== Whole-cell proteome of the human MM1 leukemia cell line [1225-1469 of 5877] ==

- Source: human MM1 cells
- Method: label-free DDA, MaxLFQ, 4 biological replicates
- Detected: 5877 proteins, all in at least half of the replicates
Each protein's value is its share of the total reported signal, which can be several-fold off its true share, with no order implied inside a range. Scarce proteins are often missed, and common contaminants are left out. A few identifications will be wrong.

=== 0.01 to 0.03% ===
- ABRACL (Costars family protein ABRACL)
- ACACA (Acetyl-CoA carboxylase 1)
- ADA (Adenosine deaminase)
- ADPGK (ADP-dependent glucokinase)
- AKAP17A (A-kinase anchor protein 17A)
- ALDH18A1 (Delta-1-pyrroline-5-carboxylate synthase)
- ANPEP (Aminopeptidase N)
- AP2A2 (AP-2 complex subunit alpha-2)
- AP2M1 (AP-2 complex subunit mu)
- AP3B1 (AP-3 complex subunit beta-1)
- AQR (RNA helicase aquarius)
- ARF4 (ADP-ribosylation factor 4)
- ARFGAP2 (ADP-ribosylation factor GTPase-activating protein 2)
- ARHGAP17 (Rho GTPase-activating protein 17)
- ARHGEF6 (Rho guanine nucleotide exchange factor 6)
- ARID1A (AT-rich interactive domain-containing protein 1A)
- ATP6V1C1 (V-type proton ATPase subunit C 1)
- ATP6V1G1 (V-type proton ATPase subunit G 1)
- ATP6V1H (V-type proton ATPase subunit H)
- B4DLN1 (Mitochondrial dicarboxylate carrier)
- BAG6 (Large proline-rich protein BAG6)
- BAZ1A (Bromodomain adjacent to zinc finger domain protein 1A)
- BCCIP (BRCA2 and CDKN1A-interacting protein)
- BCL2L13 (Bcl-2-like protein 13)
- BRD4 (Bromodomain-containing protein 4)
- BST1 (ADP-ribosyl cyclase/cyclic ADP-ribose hydrolase 2)
- BTF3L4 (Transcription factor BTF3 homolog 4)
- CAB39 (Calcium-binding protein 39)
- CARHSP1 (Calcium-regulated heat-stable protein 1)
- CASP1 (Caspase-1)
- CCDC124 (Coiled-coil domain-containing protein 124)
- CCDC47 (PAT complex subunit CCDC47)
- CCDC6 (Coiled-coil domain-containing protein 6)
- CD44 (CD44 antigen)
- CD63 (CD63 antigen)
- CFD (Complement factor D)
- CHID1 (Chitinase domain-containing protein 1)
- CLUH (Clustered mitochondria protein homolog)
- COPG2 (Coatomer subunit gamma-2)
- COPS4 (COP9 signalosome complex subunit 4)
- COX17 (Cytochrome c oxidase copper chaperone)
- CPSF2 (Cleavage and polyadenylation specificity factor subunit 2)
- CRYBG1 (Beta/gamma crystallin domain-containing protein 1)
- CSK (Tyrosine-protein kinase CSK)
- CSTF2T (Cleavage stimulation factor subunit 2 tau variant)
- CTBP1 (C-terminal-binding protein 1)
- CTSA (Lysosomal protective protein)
- CTSS (Cathepsin S)
- CYCS (Cytochrome c)
- CZIB (CXXC motif containing zinc binding protein)
- DARS2 (Aspartate--tRNA ligase, mitochondrial)
- DAZAP1 (DAZ-associated protein 1)
- DCK (Deoxycytidine kinase)
- DCTPP1 (dCTP pyrophosphatase 1)
- DDX23 (Probable ATP-dependent RNA helicase DDX23)
- DDX50 (ATP-dependent RNA helicase DDX50)
- DFFA (DNA fragmentation factor subunit alpha)
- DIAPH2 (Protein diaphanous homolog 2)
- DNAJB1 (DnaJ homolog subfamily B member 1)
- DNAJC3 (DnaJ homolog subfamily C member 3)
- DNPH1 (5-hydroxymethyl-dUMP N-hydrolase)
- DRG1 (Developmentally-regulated GTP-binding protein 1)
- DYNC1LI1 (Cytoplasmic dynein 1 light intermediate chain 1)
- E9PSI1 (Transmembrane 9 superfamily member)
- EBNA1BP2 (Probable rRNA-processing protein EBP2)
- EBP (3-beta-hydroxysteroid-Delta(8),Delta(7)-isomerase)
- ELMO1 (Engulfment and cell motility protein 1)
- ELOC (Elongin-C)
- EMC1 (ER membrane protein complex subunit 1)
- ENSA (Alpha-endosulfine)
- EWSR1 (RNA-binding protein EWS)
- EXOC4 (Exocyst complex component 4)
- FAF2 (FAS-associated factor 2)
- FAM98B (Protein FAM98B)
- FBP1 (Fructose-1,6-bisphosphatase 1)
- FKBP2 (Peptidyl-prolyl cis-trans isomerase FKBP2)
- FKBP8 (Peptidyl-prolyl cis-trans isomerase FKBP8)
- FLOT2 (Flotillin-2)
- FNBP1 (Formin-binding protein 1)
- GEMIN5 (Gem-associated protein 5)
- GET3 (ATPase GET3)
- GIGYF2 (GRB10-interacting GYF protein 2)
- GLA (Alpha-galactosidase A)
- GLRX3 (Glutaredoxin-3)
- GNL3 (Guanine nucleotide-binding protein-like 3)
- GOLGB1 (Golgin subfamily B member 1)
- GTPBP4 (GTP-binding protein 4)
- GTSF1 (Gametocyte-specific factor 1)
- H1-3 (Histone H1.3)
- H2AC11/H2AC14/H2AC12/… (Histone H2A type 1)
- H2AX (Histone H2AX)
- HAT1 (Histone acetyltransferase type B catalytic subunit)
- HBS1L (HBS1-like protein)
- HDGFL2 (Hepatoma-derived growth factor-related protein 2)
- HMGCS1 (Hydroxymethylglutaryl-CoA synthase, cytoplasmic)
- ILK (Scaffold protein ILK)
- ILKAP (Integrin-linked kinase-associated serine/threonine phosphatase 2C)
- IMPDH1 (Inosine-5'-monophosphate dehydrogenase 1)
- INPP5D (Phosphatidylinositol 3,4,5-trisphosphate 5-phosphatase 1)
- ITGA5 (Integrin alpha-5)
- JPT1 (Jupiter microtubule associated homolog 1)
- KCNAB2 (Voltage-gated potassium channel subunit beta-2)
- KDM1A (Lysine-specific histone demethylase 1A)
- LRRC40 (Leucine-rich repeat-containing protein 40)
- LRRC8C (Volume-regulated anion channel subunit LRRC8C)
- LUC7L3 (Luc7-like protein 3)
- LYAR (Cell growth-regulating nucleolar protein)
- M6PR (Cation-dependent mannose-6-phosphate receptor)
- MAP2K2 (Dual specificity mitogen-activated protein kinase kinase 2)
- MAPK14 (Mitogen-activated protein kinase 14)
- MEMO1 (Protein MEMO1)
- MGST1 (Microsomal glutathione S-transferase 1)
- MGST3 (Glutathione S-transferase 3, mitochondrial)
- MIA3 (Transport and Golgi organization protein 1 homolog)
- MT2A/MT1G (Metallothionein-2)
- MTX1 (Metaxin-1)
- NANS (N-acetylneuraminate-9-phosphate synthase)
- NCAPG (Condensin complex subunit 3)
- NCAPH (Condensin complex subunit 2)
- NCKAP1L (Nck-associated protein 1-like)
- NDST1 (Bifunctional heparan sulfate N-deacetylase/N-sulfotransferase 1)
- NDUFA8 (NADH dehydrogenase [ubiquinone] 1 alpha subcomplex subunit 8)
- NDUFS2 (NADH dehydrogenase [ubiquinone] iron-sulfur protein 2, mitochondrial)
- NRDC (Nardilysin)
- NUCKS1 (Nuclear ubiquitous casein and cyclin-dependent kinase substrate 1)
- NUP107 (Nuclear pore complex protein Nup107)
- NUP133 (Nuclear pore complex protein Nup133)
- NUP153 (Nuclear pore complex protein Nup153)
- NUP214 (Nuclear pore complex protein Nup214)
- OXCT1 (Succinyl-CoA:3-ketoacid coenzyme A transferase 1, mitochondrial)
- OXSR1 (Serine/threonine-protein kinase OSR1)
- PCK2 (Phosphoenolpyruvate carboxykinase [GTP], mitochondrial)
- PDCD6 (Programmed cell death protein 6)
- PDLIM1 (PDZ and LIM domain protein 1)
- PES1 (Pescadillo homolog)
- PFDN1 (Prefoldin subunit 1)
- PFDN5 (Prefoldin subunit 5)
- PGAM5 (Serine/threonine-protein phosphatase PGAM5, mitochondrial)
- PHF5A (PHD finger-like domain-containing protein 5A)
- PICALM (Phosphatidylinositol-binding clathrin assembly protein)
- PITPNB (Phosphatidylinositol transfer protein beta isoform)
- PLA2G4A (Cytosolic phospholipase A2)
- PLCG2 (1-phosphatidylinositol 4,5-bisphosphate phosphodiesterase gamma-2)
- PLOD3 (Multifunctional procollagen lysine hydroxylase and glycosyltransferase LH3)
- PML (Protein PML)
- PMPCB (Mitochondrial-processing peptidase subunit beta)
- PNPT1 (Polyribonucleotide nucleotidyltransferase 1, mitochondrial)
- POLDIP3 (Polymerase delta-interacting protein 3)
- PPID (Peptidyl-prolyl cis-trans isomerase D)
- PPP1R7 (Protein phosphatase 1 regulatory subunit 7)
- PPP3CA (Protein phosphatase 3 catalytic subunit alpha)
- PPP6R1 (Serine/threonine-protein phosphatase 6 regulatory subunit 1)
- PPT1 (Palmitoyl-protein thioesterase 1)
- PRCP (Lysosomal Pro-X carboxypeptidase)
- PRKAR2A (cAMP-dependent protein kinase type II-alpha regulatory subunit)
- PRMT5 (Protein arginine N-methyltransferase 5)
- PRPF31 (U4/U6 small nuclear ribonucleoprotein Prp31)
- PRPF4 (U4/U6 small nuclear ribonucleoprotein Prp4)
- PSMB4 (Proteasome subunit beta type-4)
- PSMD4 (26S proteasome non-ATPase regulatory subunit 4)
- PSMD8 (26S proteasome non-ATPase regulatory subunit 8)
- PTPN11 (Tyrosine-protein phosphatase non-receptor type 11)
- PYCR2 (Pyrroline-5-carboxylate reductase 2)
- RAB1B (Ras-related protein Rab-1B)
- RAB3GAP1 (Rab3 GTPase-activating protein catalytic subunit)
- RAB3GAP2 (Rab3 GTPase-activating protein non-catalytic subunit)
- RAB5C (Ras-related protein Rab-5C)
- RBM28 (RNA-binding protein 28)
- RBM4 (RNA-binding protein 4)
- RECQL (ATP-dependent DNA helicase Q1)
- RMDN1 (Regulator of microtubule dynamics protein 1)
- RNASE2 (Non-secretory ribonuclease)
- RNASEH2A (Ribonuclease H2 subunit A)
- RNASET2 (Ribonuclease T2)
- RNF20 (E3 ubiquitin-protein ligase BRE1A)
- RNF40 (E3 ubiquitin-protein ligase BRE1B)
- RO60 (RNA-binding protein RO60)
- RPA1 (Replication protein A 70 kDa DNA-binding subunit)
- RPA2 (Replication protein A 32 kDa subunit)
- RPA3 (Replication protein A 14 kDa subunit)
- RPS24 (Small ribosomal subunit protein eS24)
- RRM1 (Ribonucleoside-diphosphate reductase large subunit)
- RSU1 (Ras suppressor protein 1)
- S100P (Protein S100-P)
- SAMM50 (Sorting and assembly machinery component 50 homolog)
- SDF2L1 (Stromal cell-derived factor 2-like protein 1)
- SEC13 (Protein SEC13 homolog)
- SERPINB2 (Plasminogen activator inhibitor 2)
- SERPINH1 (Serpin H1)
- SF3B5 (Splicing factor 3B subunit 5)
- SF3B6 (Splicing factor 3B subunit 6)
- SFXN3 (Sideroflexin-3)
- SKIC8 (Superkiller complex protein 8)
- SLC16A3 (Monocarboxylate transporter 4)
- SMARCD2 (SWI/SNF-related matrix-associated actin-dependent regulator of chromatin subfamily D member 2)
- SNRPB/SNRPN (Small nuclear ribonucleoprotein-associated proteins B and B')
- SNRPC (U1 small nuclear ribonucleoprotein C)
- SNRPD3 (Small nuclear ribonucleoprotein Sm D3)
- SNX5 (Sorting nexin-5)
- SPAG9 (C-Jun-amino-terminal kinase-interacting protein 4)
- SPCS2 (Signal peptidase complex subunit 2)
- SRPRA (Signal recognition particle receptor subunit alpha)
- SRPRB (Signal recognition particle receptor subunit beta)
- SRRM1 (Serine/arginine repetitive matrix protein 1)
- SRSF10 (Serine/arginine-rich splicing factor 10)
- STAG2 (Cohesin subunit SA-2)
- STIM1 (Stromal interaction molecule 1)
- STK10 (Serine/threonine-protein kinase 10)
- STK26 (Serine/threonine-protein kinase 26)
- SUCLA2 (Succinate--CoA ligase [ADP-forming] subunit beta, mitochondrial)
- SUPT6H (Transcription elongation factor SPT6)
- SURF4 (Surfeit locus protein 4)
- TAOK3 (Serine/threonine-protein kinase TAO3)
- TBC1D5 (TBC1 domain family member 5)
- TIMM13 (Mitochondrial import inner membrane translocase subunit Tim13)
- TM9SF2 (Transmembrane 9 superfamily member 2)
- TMA7 (Translation machinery-associated protein 7)
- TMED2 (Transmembrane emp24 domain-containing protein 2)
- TMEM109 (Voltage-gated monoatomic cation channel TMEM109)
- TMOD3 (Tropomodulin-3)
- TMPO (Lamina-associated polypeptide 2, isoform alpha)
- TOMM20 (Mitochondrial import receptor subunit TOM20 homolog)
- TOMM40 (Mitochondrial import receptor subunit TOM40 homolog)
- TRIM4 (E3 ubiquitin-protein ligase TRIM4)
- TRMT10C (tRNA methyltransferase 10 homolog C)
- TUBA4A (Tubulin alpha-4A chain)
- TUBG1/TUBG2 (Tubulin gamma-1 chain)
- TXNDC12 (Thioredoxin domain-containing protein 12)
- TXNRD1 (Thioredoxin reductase 1, cytoplasmic)
- U2AF1 (Splicing factor U2AF 35 kDa subunit)
- UFC1 (Ubiquitin-fold modifier-conjugating enzyme 1)
- UQCRB (Cytochrome b-c1 complex subunit 7)
- USP10 (Ubiquitin carboxyl-terminal hydrolase 10)
- USP9X (Ubiquitin carboxyl-terminal hydrolase 9X)
- VAV1 (Proto-oncogene vav)
- VCPIP1 (Deubiquitinating protein VCPIP1)
- WAPL (Wings apart-like protein homolog)
- WBP11 (WW domain-binding protein 11)
- WDR12 (Ribosome biogenesis protein WDR12)
- XPO5 (Exportin-5)
- YLPM1 (YLP motif-containing protein 1)
- YTHDF3 (YTH domain-containing family protein 3)
- YY1 (Transcriptional repressor protein YY1)
- ZC3H15 (Zinc finger CCCH domain-containing protein 15)
- ZFR (Zinc finger RNA-binding protein)